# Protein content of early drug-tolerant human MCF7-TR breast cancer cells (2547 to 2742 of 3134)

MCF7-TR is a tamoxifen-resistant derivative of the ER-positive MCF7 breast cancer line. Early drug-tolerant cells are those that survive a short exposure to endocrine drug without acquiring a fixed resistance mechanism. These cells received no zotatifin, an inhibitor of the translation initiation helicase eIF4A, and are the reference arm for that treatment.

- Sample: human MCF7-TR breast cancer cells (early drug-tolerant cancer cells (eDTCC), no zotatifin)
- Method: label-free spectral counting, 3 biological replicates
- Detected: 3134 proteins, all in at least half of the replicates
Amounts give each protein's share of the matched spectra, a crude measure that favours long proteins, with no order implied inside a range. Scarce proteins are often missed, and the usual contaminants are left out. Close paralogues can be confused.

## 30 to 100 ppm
gene	protein_id
ALG2	Q9H553
ANAPC5	Q9UJX4
AP2S1	P53680
AP4B1	Q9Y6B7
AP4E1	Q9UPM8
APOO	Q9BUR5
ARFRP1	Q13795
ARHGEF35	A5YM69
ARID1A	O14497
ARPC4	P59998
ATL2	Q8NHH9
ATP6AP2	O75787
BANF1	O75531
BCKDHB	P21953
BRI3BP	Q8WY22
BTAF1	O14981
C12orf57	Q99622
C19orf25	Q9UFG5
C8orf82	Q6P1X6
CAB39L	Q9H9S4
CAPG	P40121
CASP6	P55212
CASP8	Q14790
CD9	P21926
CDK2	P24941
CDK3	Q00526
CHCHD5	Q9BSY4
CHERP	Q8IWX8
COASY	Q13057
COG7	P83436
COMMD10	Q9Y6G5
COMMD3	Q9UBI1
COTL1	Q14019
COX17	Q14061
CPPED1	Q9BRF8
CYTH3	O43739
CZIB	Q9NWV4
DCTN4	Q9UJW0
DDB2	Q92466
DDX41	Q9UJV9
DDX47	Q9H0S4
DDX49	Q9Y6V7
DECR1	Q16698
DERL1	Q9BUN8
DHCR24	Q15392
DNMT1	P26358
DOCK7	Q96N67
EFHD1	Q9BUP0
ELP3	Q9H9T3
EMD	P50402
ESRP2	Q9H6T0
EXOSC10	Q01780
EXOSC3	Q9NQT5
EXOSC5	Q9NQT4
FABP5	Q01469
FADD	Q13158
FAM177A1	Q8N128
FAM98C	Q17RN3
FDX2	Q6P4F2
FKBP1A	P62942
FNTA	P49354
FUCA1	P04066
FXN	Q16595
GALK2	Q01415
GALNT6	Q8NCL4
GFM1	Q96RP9
GIT1	Q9Y2X7
GLTP	Q9NZD2
GNG12	Q9UBI6
GNG5	P63218
GPT2	Q8TD30
GSK3A	P49840
GTF2E1	P29083
H2BC20P	Q6DN03
HAGH	Q16775
HDGFL3	Q9Y3E1
HIP1	O00291
HLA-E	P13747
HOOK2	Q96ED9
HSBP1	O75506
HSPA13	P48723
HTRA2	O43464
IFT20	Q8IY31
KIF13B	Q9NQT8
KIF4A	O95239
LARP4B	Q92615
LARS2	Q15031
LEMD2	Q8NC56
LGALSL	Q3ZCW2
LNPK	Q9C0E8
LRWD1	Q9UFC0
LSM6	P62312
LSR	Q86X29
MAP2K4	P45985
MAP7	Q14244
MED4	Q9NPJ6
METTL1	Q9UBP6
METTL14	Q9HCE5
MIF	P14174
MIX23	Q4VC31
MRPL11	Q9Y3B7
MRPL16	Q9NX20
MRPL18	Q9H0U6
MRPL19	P49406
MRPL40	Q9NQ50
MRPL45	Q9BRJ2
MRPS10	P82664
MRRF	Q96E11
MTHFD2	P13995
NAA30	Q147X3
NCKIPSD	Q9NZQ3
NDUFAB1	O14561
NDUFS7	O75251
NFATC2IP	Q8NCF5
NFKB2	Q00653
NT5C2	P49902
NUDCD2	Q8WVJ2
NVL	O15381
PARD6B	Q9BYG5
PDCD10	Q9BUL8
PEA15	Q15121
PFDN1	O60925
PGRMC2	O15173
PHC2	Q8IXK0
PHC3	Q8NDX5
PHKG2	P15735
PIGU	Q9H490
PIH1D1	Q9NWS0
PKN2	Q16513
POFUT1	Q9H488
PON2	Q15165
PPIC	P45877
PPP2R5D	Q14738
PPP3CB	P16298
PTGR3	Q8N4Q0
PTK2	Q05397
PTP4A2	Q12974
QDPR	P09417
QTRT1	Q9BXR0
RAB29	O14966
RAE1	P78406
RB1	P06400
RBCK1	Q9BYM8
RBM12B	Q8IXT5
RBM26	Q5T8P6
RELCH	Q9P260
RETSAT	Q6NUM9
RFC1	P35251
RHOG	P84095
RIOX1	Q9H6W3
RNF40	O75150
RPAP3	Q9H6T3
RPRD1A	Q96P16
RRS1	Q15050
SCAF11	Q99590
SELENOO	Q9BVL4
SEPHS2	Q99611
SH3GL1	Q99961
SLC27A2	O14975
SLC35E1	Q96K37
SLC7A2	P52569
SLC7A5	Q01650
SLTM	Q9NWH9
SMAP	O00193
SMG1	Q96Q15
SNX4	O95219
SPATS2L	Q9NUQ6
SPTLC1	O15269
SRCAP	Q6ZRS2
SRP9	P49458
STAMBP	O95630
SUMO2	P61956
SURF1	Q15526
TAOK3	Q9H2K8
TARS2	Q9BW92
TAX1BP3	O14907
THTPA	Q9BU02
TM7SF2	O76062
TMEM263	Q8WUH6
TOMM6	Q96B49
TPD52L1	Q16890
TRIM24	O15164
TSC22D1	Q15714
TUBGCP3	Q96CW5
UBA5	Q9GZZ9
UNC93B1	Q9H1C4
UTP6	Q9NYH9
VAC14	Q08AM6
VPS33B	Q9H267
WASF2	Q9Y6W5
WDR4	P57081
WDR75	Q8IWA0
YTHDF1	Q9BYJ9
ZBTB7A	O95365
ZNF512B	Q96KM6
ZW10	O43264